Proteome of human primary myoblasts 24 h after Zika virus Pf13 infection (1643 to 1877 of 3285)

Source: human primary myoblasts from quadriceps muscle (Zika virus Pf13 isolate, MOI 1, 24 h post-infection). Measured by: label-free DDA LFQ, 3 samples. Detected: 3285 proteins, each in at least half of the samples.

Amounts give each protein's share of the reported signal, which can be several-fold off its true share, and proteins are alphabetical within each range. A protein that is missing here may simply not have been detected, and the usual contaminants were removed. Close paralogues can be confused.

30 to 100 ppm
  ACY1 (Aminoacylase-1) [Q03154]
  AGPS (Alkyldihydroxyacetonephosphate synthase, peroxisomal) [O00116]
  ARHGEF17 (Rho guanine nucleotide exchange factor 17) [Q96PE2]
  ARL8B (ADP-ribosylation factor-like protein 8B) [Q9NVJ2]
  ATP6V0D1 (V-type proton ATPase subunit d 1) [P61421]
  BLMH (Bleomycin hydrolase) [Q13867]
  CASK (Peripheral plasma membrane protein CASK) [O14936]
  COPS8 (COP9 signalosome complex subunit 8) [Q99627]
  CSNK2B (Casein kinase II subunit beta) [P67870]
  CUL1 (Cullin-1) [Q13616]
  DHX29 (ATP-dependent RNA helicase DHX29) [Q7Z478]
  DNPEP (Aspartyl aminopeptidase) [Q9ULA0]
  DPP9 (Dipeptidyl peptidase 9) [Q86TI2]
  DPY30 (Protein dpy-30 homolog) [Q9C005]
  EDC4 (Enhancer of mRNA-decapping protein 4) [Q6P2E9]
  ERC1 (ELKS/Rab6-interacting/CAST family member 1) [Q8IUD2]
  FCHO2 (F-BAR domain only protein 2) [Q0JRZ9]
  GAPVD1 (GTPase-activating protein and VPS9 domain-containing protein 1) [Q14C86]
  GIPC1 (PDZ domain-containing protein GIPC1) [O14908]
  HACD3 (Very-long-chain (3R)-3-hydroxyacyl-CoA dehydratase 3) [Q9P035]
  HMGB2 (High mobility group protein B2) [P26583]
  ISG15 (Ubiquitin-like protein ISG15) [P05161]
  LNPK (Endoplasmic reticulum junction formation protein lunapark) [Q9C0E8]
  LSM2 (U6 snRNA-associated Sm-like protein LSm2) [Q9Y333]
  MEST (Mesoderm-specific transcript homolog protein) [Q5EB52]
  METAP1 (Methionine aminopeptidase 1) [P53582]
  MTHFD1L (Monofunctional C1-tetrahydrofolate synthase, mitochondrial) [Q6UB35]
  NAXE (NAD(P)H-hydrate epimerase) [Q8NCW5]
  NDUFA9 (NADH dehydrogenase [ubiquinone] 1 alpha subcomplex subunit 9, mitochondrial) [Q16795]
  NEK9 (Serine/threonine-protein kinase Nek9) [Q8TD19]
  PACS1 (Phosphofurin acidic cluster sorting protein 1) [Q6VY07]
  PDCD10 (Programmed cell death protein 10) [Q9BUL8]
  PITRM1 (Presequence protease, mitochondrial) [Q5JRX3]
  PMVK (Phosphomevalonate kinase) [Q15126]
  POLR2B (DNA-directed RNA polymerase II subunit RPB2) [P30876]
  PPP5C (Serine/threonine-protein phosphatase 5) [P53041]
  PSME3 (Proteasome activator complex subunit 3) [P61289]
  RELA (Transcription factor p65) [Q04206]
  SERPINB8 (Serpin B8) [P50452]
  SERPINE2 (Glia-derived nexin) [P07093]
  SLC25A11 (Mitochondrial 2-oxoglutarate/malate carrier protein) [Q02978]
  SNRPA1 (U2 small nuclear ribonucleoprotein A') [P09661]
  SRSF6 (Serine/arginine-rich splicing factor 6) [Q13247]
  STK38 (Serine/threonine-protein kinase 38) [Q15208]
  STUB1 (E3 ubiquitin-protein ligase CHIP) [Q9UNE7]
  TM9SF2 (Transmembrane 9 superfamily member 2) [Q99805]
  TMEM33 (Transmembrane protein 33) [P57088]
  WASF2 (Actin-binding protein WASF2) [Q9Y6W5]
  WASHC5 (WASH complex subunit 5) [Q12768]
  YTHDF2 (YTH domain-containing family protein 2) [Q9Y5A9]

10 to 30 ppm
  ACP2 (Lysosomal acid phosphatase) [P11117]
  ACTR10 (Actin-related protein 10) [Q9NZ32]
  ACTR1B (Beta-centractin) [P42025]
  ADAM10 (Disintegrin and metalloproteinase domain-containing protein 10) [O14672]
  ADAR (Double-stranded RNA-specific adenosine deaminase) [P55265]
  ADPGK (ADP-dependent glucokinase) [Q9BRR6]
  ANN44857.1 (polyprotein) from Zika virus
  APPL1 (DCC-interacting protein 13-alpha) [Q9UKG1]
  ARF5 (ADP-ribosylation factor 5) [P84085]
  ARHGEF18 (Rho guanine nucleotide exchange factor 18) [Q6ZSZ5]
  ARPP19 (cAMP-regulated phosphoprotein 19) [P56211]
  ASAP2 (Arf-GAP with SH3 domain, ANK repeat and PH domain-containing protein 2) [O43150]
  ATP6V1D (V-type proton ATPase subunit D) [Q9Y5K8]
  BICD2 (Protein bicaudal D homolog 2) [Q8TD16]
  BUB3 (Mitotic checkpoint protein BUB3) [O43684]
  BZW2 (eIF5-mimic protein 1) [Q9Y6E2]
  C11orf68 (UPF0696 protein C11orf68) [Q9H3H3]
  CASP3 (Caspase-3) [P42574]
  CAVIN2 (Caveolae-associated protein 2) [O95810]
  CDC42EP1 (Cdc42 effector protein 1) [Q00587]
  CDH2 (Cadherin-2) [P19022]
  CDK4 (Cyclin-dependent kinase 4) [P11802]
  CDK5RAP3 (CDK5 regulatory subunit-associated protein 3) [Q96JB5]
  CHMP2A (Charged multivesicular body protein 2a) [O43633]
  CMAS (N-acylneuraminate cytidylyltransferase) [Q8NFW8]
  CNP (2',3'-cyclic-nucleotide 3'-phosphodiesterase) [P09543]
  COL4A2 (Collagen alpha-2(IV) chain) [P08572]
  COPZ2 (Coatomer subunit zeta-2) [Q9P299]
  CPSF6 (Cleavage and polyadenylation specificity factor subunit 6) [Q16630]
  CRLF1 (Cytokine receptor-like factor 1) [O75462]
  CTBP1 (C-terminal-binding protein 1) [Q13363]
  CTTNBP2NL (CTTNBP2 N-terminal-like protein) [Q9P2B4]
  CYRIB (CYFIP-related Rac1 interactor B) [Q9NUQ9]
  CZIB (CXXC motif containing zinc binding protein) [Q9NWV4]
  DAZAP1 (DAZ-associated protein 1) [Q96EP5]
  DEK (Protein DEK) [P35659]
  DHRS7 (Dehydrogenase/reductase SDR family member 7) [Q9Y394]
  DLAT (Dihydrolipoyllysine-residue acetyltransferase component of pyruvate dehydrogenase complex, mitochondrial) [P10515]
  DNAJB6 (DnaJ homolog subfamily B member 6) [O75190]
  DNAJC7 (DnaJ homolog subfamily C member 7) [Q99615]
  DNMBP (Dynamin-binding protein) [Q6XZF7]
  DPP7 (Dipeptidyl peptidase 2) [Q9UHL4]
  DTD1 (D-aminoacyl-tRNA deacylase 1) [Q8TEA8]
  EIF2AK2 (Interferon-induced, double-stranded RNA-activated protein kinase) [P19525]
  EPB41L3 (Band 4.1-like protein 3) [Q9Y2J2]
  EXOC7 (Exocyst complex component 7) [Q9UPT5]
  FAH (Fumarylacetoacetase) [P16930]
  FAM98B (Protein FAM98B) [Q52LJ0]
  FAT1 (Protocadherin Fat 1) [Q14517]
  FDPS (Farnesyl pyrophosphate synthase) [P14324]
  FN3KRP (Ketosamine-3-kinase) [Q9HA64]
  FRMD6 (FERM domain-containing protein 6) [Q96NE9]
  FXR2 (RNA-binding protein FXR2) [P51116]
  GIGYF2 (GRB10-interacting GYF protein 2) [Q6Y7W6]
  GIT2 (ARF GTPase-activating protein GIT2) [Q14161]
  GMPPA (Mannose-1-phosphate guanylyltransferase regulatory subunit alpha) [Q96IJ6]
  GMPPB (Mannose-1-phosphate guanylyltransferase catalytic subunit beta) [Q9Y5P6]
  GPD2 (Glycerol-3-phosphate dehydrogenase, mitochondrial) [P43304]
  GREM1 (Gremlin-1) [O60565]
  GRSF1 (G-rich sequence factor 1) [Q12849]
  GTPBP4 (GTP-binding protein 4) [Q9BZE4]
  HCFC1 (Host cell factor 1) [P51610]
  HERC4 (Probable E3 ubiquitin-protein ligase HERC4) [Q5GLZ8]
  HLA-B (HLA class I histocompatibility antigen, B alpha chain) [P01889]
  HM13 (Signal peptide peptidase) [Q8TCT9]
  HMGA2 (High mobility group protein HMGI-C) [P52926]
  HSBP1 (Heat shock factor-binding protein 1) [O75506]
  HSDL2 (Hydroxysteroid dehydrogenase-like protein 2) [Q6YN16]
  IARS2 (Isoleucine--tRNA ligase, mitochondrial) [Q9NSE4]
  IDE (Insulin-degrading enzyme) [P14735]
  IDH3A (Isocitrate dehydrogenase [NAD] subunit alpha, mitochondrial) [P50213]
  IRAK4 (Interleukin-1 receptor-associated kinase 4) [Q9NWZ3]
  IRGQ (Immunity-related GTPase family Q protein) [Q8WZA9]
  KIF2A (Kinesin-like protein KIF2A) [O00139]
  LRRC40 (Leucine-rich repeat-containing protein 40) [Q9H9A6]
  LUC7L3 (Luc7-like protein 3) [O95232]
  LZIC (Protein LZIC) [Q8WZA0]
  M6PR (Cation-dependent mannose-6-phosphate receptor) [P20645]
  MAP1S (Microtubule-associated protein 1S) [Q66K74]
  MAP2K3 (Dual specificity mitogen-activated protein kinase kinase 3) [P46734]
  MAPK14 (Mitogen-activated protein kinase 14) [Q16539]
  MCAM (Cell surface glycoprotein MUC18) [P43121]
  MCRIP1 (Mapk-regulated corepressor-interacting protein 1) [C9JLW8]
  MCU (Calcium uniporter protein, mitochondrial) [Q8NE86]
  METAP2 (Methionine aminopeptidase 2) [P50579]
  MIA3 (Transport and Golgi organization protein 1 homolog) [Q5JRA6]
  MINPP1 (Multiple inositol polyphosphate phosphatase 1) [Q9UNW1]
  MMP2 (72 kDa type IV collagenase) [P08253]
  MMS19 (MMS19 nucleotide excision repair protein homolog) [Q96T76]
  MTOR (Serine/threonine-protein kinase mTOR) [P42345]
  MYG1 (MYG1 exonuclease) [Q9HB07]
  NAA50 (N-alpha-acetyltransferase 50) [Q9GZZ1]
  NADK2 (NAD kinase 2, mitochondrial) [Q4G0N4]
  NBAS (NBAS subunit of NRZ tethering complex) [A2RRP1]
  NDUFA5 (NADH dehydrogenase [ubiquinone] 1 alpha subcomplex subunit 5) [Q16718]
  NDUFA8 (NADH dehydrogenase [ubiquinone] 1 alpha subcomplex subunit 8) [P51970]
  NDUFS3 (NADH dehydrogenase [ubiquinone] iron-sulfur protein 3, mitochondrial) [O75489]
  NOLC1 (Nucleolar and coiled-body phosphoprotein 1) [Q14978]
  NOTCH2 (Neurogenic locus notch homolog protein 2) [Q04721]
  NT5C2 (Cytosolic purine 5'-nucleotidase) [P49902]
  NUFIP2 (FMR1-interacting protein NUFIP2) [Q7Z417]
  NUP133 (Nuclear pore complex protein Nup133) [Q8WUM0]
  NUP155 (Nuclear pore complex protein Nup155) [O75694]
  NUP214 (Nuclear pore complex protein Nup214) [P35658]
  OGA (Protein O-GlcNAcase) [O60502]
  PABPN1 (Polyadenylate-binding protein 2) [Q86U42]
  PDGFRB (Platelet-derived growth factor receptor beta) [P09619]
  PIN1 (Peptidyl-prolyl cis-trans isomerase NIMA-interacting 1) [Q13526]
  PLCB4 (1-phosphatidylinositol 4,5-bisphosphate phosphodiesterase beta-4) [Q15147]
  PLD3 (5'-3' exonuclease PLD3) [Q8IV08]
  PLPBP (Pyridoxal phosphate homeostasis protein) [O94903]
  PNPLA8 (Calcium-independent phospholipase A2-gamma) [Q9NP80]
  PNPO (Pyridoxine-5'-phosphate oxidase) [Q9NVS9]
  POGLUT2 (Protein O-glucosyltransferase 2) [Q6UW63]
  PPID (Peptidyl-prolyl cis-trans isomerase D) [Q08752]
  PPP1CC (Serine/threonine-protein phosphatase PP1-gamma catalytic subunit) [P36873]
  PPP6C (Serine/threonine-protein phosphatase 6 catalytic subunit) [O00743]
  PRAF2 (PRA1 family protein 2) [O60831]
  PRKCA (Protein kinase C alpha type) [P17252]
  PRPF40A (Pre-mRNA-processing factor 40 homolog A) [O75400]
  PRRC2A (Protein PRRC2A) [P48634]
  PTRHD1 (Putative peptidyl-tRNA hydrolase PTRHD1) [Q6GMV3]
  RAB5B (Ras-related protein Rab-5B) [P61020]
  RABEP2 (Rab GTPase-binding effector protein 2) [Q9H5N1]
  RABGGTA (Geranylgeranyl transferase type-2 subunit alpha) [Q92696]
  RBM4/RBM4B (RNA-binding protein 4) [Q9BWF3]
  RBM8A (RNA-binding protein 8A) [Q9Y5S9]
  RCC2 (Protein RCC2) [Q9P258]
  RPA1 (Replication protein A 70 kDa DNA-binding subunit) [P27694]
  RPL26L1 (Ribosomal protein uL24-like) [Q9UNX3]
  RRAS2 (Ras-related protein R-Ras2) [P62070]
  SAMM50 (Sorting and assembly machinery component 50 homolog) [Q9Y512]
  SART1 (U4/U6.U5 tri-snRNP-associated protein 1) [O43290]
  SCCPDH (Saccharopine dehydrogenase-like oxidoreductase) [Q8NBX0]
  SCYL2 (SCY1-like protein 2) [Q6P3W7]
  SEC11A (Signal peptidase complex catalytic subunit SEC11A) [P67812]
  SEPHS1 (Selenide, water dikinase 1) [P49903]
  SH3PXD2A (SH3 and PX domain-containing protein 2A) [Q5TCZ1]
  SKIC8 (Superkiller complex protein 8) [Q9GZS3]
  SLC12A4 (Solute carrier family 12 member 4) [Q9UP95]
  SLC16A3 (Monocarboxylate transporter 4) [O15427]
  SLC1A5 (Neutral amino acid transporter B(0)) [Q15758]
  SLC25A1 (Tricarboxylate transport protein, mitochondrial) [P53007]
  SLC4A7 (Sodium bicarbonate cotransporter 3) [Q9Y6M7]
  SLTM (SAFB-like transcription modulator) [Q9NWH9]
  SNAP23 (Synaptosomal-associated protein 23) [O00161]
  SNRPA (U1 small nuclear ribonucleoprotein A) [P09012]
  SORD (Sorbitol dehydrogenase) [Q00796]
  SPART (Spartin) [Q8N0X7]
  SPECC1L (Cytospin-A) [Q69YQ0]
  SRSF10 (Serine/arginine-rich splicing factor 10) [O75494]
  SSR3 (Translocon-associated protein subunit gamma) [Q9UNL2]
  STIM1 (Stromal interaction molecule 1) [Q13586]
  STK10 (Serine/threonine-protein kinase 10) [O94804]
  STK24 (Serine/threonine-protein kinase 24) [Q9Y6E0]
  STRN3 (Striatin-3) [Q13033]
  STXBP1 (Syntaxin-binding protein 1) [P61764]
  SUCLG2 (Succinate--CoA ligase [GDP-forming] subunit beta, mitochondrial) [Q96I99]
  SYAP1 (Synapse-associated protein 1) [Q96A49]
  TBCD (Tubulin-specific chaperone D) [Q9BTW9]
  TBCE (Tubulin-specific chaperone E) [Q15813]
  TGFB1I1 (Transforming growth factor beta-1-induced transcript 1 protein) [O43294]
  TGOLN2 (Trans-Golgi network integral membrane protein 2) [O43493]
  TNS3 (Tensin-3) [Q68CZ2]
  TOMM34 (Mitochondrial import receptor subunit TOM34) [Q15785]
  TP53BP1 (TP53-binding protein 1) [Q12888]
  TRA2A (Transformer-2 protein homolog alpha) [Q13595]
  TRAPPC3 (Trafficking protein particle complex subunit 3) [O43617]
  TRIO (Triple functional domain protein) [O75962]
  TTLL12 (Tubulin--tyrosine ligase-like protein 12) [Q14166]
  UBE2Z (Ubiquitin-conjugating enzyme E2 Z) [Q9H832]
  UBFD1 (Ubiquitin domain-containing protein UBFD1) [O14562]
  UBQLN2 (Ubiquilin-2) [Q9UHD9]
  UFC1 (Ubiquitin-fold modifier-conjugating enzyme 1) [Q9Y3C8]
  UQCRQ (Cytochrome b-c1 complex subunit 8) [O14949]
  UROD (Uroporphyrinogen decarboxylase) [P06132]
  USP10 (Ubiquitin carboxyl-terminal hydrolase 10) [Q14694]
  VPS16 (Vacuolar protein sorting-associated protein 16 homolog) [Q9H269]
  VPS45 (Vacuolar protein sorting-associated protein 45) [Q9NRW7]
  VPS4A (Vacuolar protein sorting-associated protein 4A) [Q9UN37]
  WDR44 (WD repeat-containing protein 44) [Q5JSH3]
  YIPF5 (Protein YIPF5) [Q969M3]
  YLPM1 (YLP motif-containing protein 1) [P49750]
  ZC3H14 (Zinc finger CCCH domain-containing protein 14) [Q6PJT7]
  ZC3H15 (Zinc finger CCCH domain-containing protein 15) [Q8WU90]